**RER3, Protein RETICULATA-RELATED 3, chloroplastic, Arabidopsis thaliana**

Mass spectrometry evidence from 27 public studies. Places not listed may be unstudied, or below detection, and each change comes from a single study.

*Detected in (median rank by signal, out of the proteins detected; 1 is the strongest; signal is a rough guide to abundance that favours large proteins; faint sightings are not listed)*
- shoot — rank 860 of 6000 (3 studies, 830 to 2400)
- seed — rank 1400 of 7800 (1 study)
- rosette — rank 1200 of 4600 (2 studies, 840 to 1600)
- root — rank 1600 of 5700 (6 studies, 790 to 3000)
- mature pollen — rank 1300 of 3700 (1 study)
- whole plant — rank 1700 of 4600 (5 studies, 1500 to 3000)
- cultured cells — rank 1600 of 3500 (3 studies, 1300 to 1700)
- seedling — rank 2000 of 4600 (6 studies, 1000 to 4100)
- leaf — rank 1700 of 2400 (2 studies, 1100 to 2200)
- leaf epidermis (Arabidopsis thaliana with Fusarium graminearum) — rank 2100 of 3600 (1 study)
- leaf epidermis — rank 2200 of 3700 (1 study)

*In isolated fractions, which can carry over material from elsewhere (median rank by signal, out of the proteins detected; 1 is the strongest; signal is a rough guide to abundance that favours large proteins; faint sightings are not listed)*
- seed, polysomes — rank 740 of 5300 (1 study)
- seed, monosomes — rank 1400 of 6300 (1 study)

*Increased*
- chloroplasts isolated from Arabidopsis thaliana Col-0 plants; low light vs medium light growth: 3.2x (n=4)

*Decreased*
- Arabidopsis thaliana plants; carbon starvation vs control with carbon, in atg7 knockout: 1.6x (n=4)